## Homo sapiens TTC36, Tetratricopeptide repeat protein 36

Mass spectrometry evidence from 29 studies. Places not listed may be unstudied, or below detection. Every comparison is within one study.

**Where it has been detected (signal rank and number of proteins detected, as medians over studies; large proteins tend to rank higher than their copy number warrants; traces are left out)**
- hepatocytes  rank 660 of 3500 (7 studies, 370 to 1400)
- liver  rank 950 of 4800 (14 studies, middle half 670 to 1600)
- primary hepatocytes  rank 1100 of 4900 (3 studies, 750 to 1900)
- hepatocyte spheroids  rank 1100 of 3700 (1 study)
- liver metastasis  rank 3500 of 7000 (1 study)
- metastatic pancreatic ductal adenocarcinoma tumor  rank 4200 of 7000 (1 study)
- kidney tubulointerstitium  rank 4500 of 6800 (1 study)

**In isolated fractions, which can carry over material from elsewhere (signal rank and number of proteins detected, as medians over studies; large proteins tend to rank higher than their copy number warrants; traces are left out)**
- liver, low-speed pellet  rank 910 of 3600 (1 study)

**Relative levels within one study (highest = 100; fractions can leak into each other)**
- hepatocytes 100, Kupffer cells 1

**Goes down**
- two weeks vs one week in culture, untreated, in 3D spheroids of primary human hepatocytes: 2.4x (n=3)
- hepatocellular carcinoma tumor vs adjacent non-tumor tissue, in liver tissue from patients with hepatocellular carcinoma: 16x (n=124)
- lymphocyte-rich hepatocellular carcinoma vs adjacent normal tissue, in formalin-fixed paraffin-embedded liver tissue from patients with hepatocellular carcinoma: 2.1x (n=13)
- hepatocellular carcinoma tumor vs adjacent non-tumorous liver, in immune cell-depleted cell pellets (tumor, hepatocyte and stromal cells) from liver tissue of patients with hepatocellular carcinoma: 10x (n=29)
- severe alcohol-related hepatitis vs healthy liver, in RIPA-soluble protein fraction of human liver tissue: 6x (n=11)
- alcohol-related cirrhosis vs healthy liver, in RIPA-soluble protein fraction of human liver tissue: 2.4x (n=11)
- severe alcohol-related hepatitis vs alcohol-related cirrhosis, in RIPA-soluble protein fraction of human liver tissue: 2.5x (n=12)
- 10-fold excess cysteine vs complete medium (24 h), in human SKBR3 cells: quantified only in complete (n=3)

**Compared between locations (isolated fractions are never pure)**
- hepatic stellate cells vs hepatocytes, in Homo sapiens: quantified only in Hepatocytes (n=3)
- liver sinusoidal endothelial cells vs hepatocytes, in Homo sapiens: quantified only in Hepatocytes (n=3)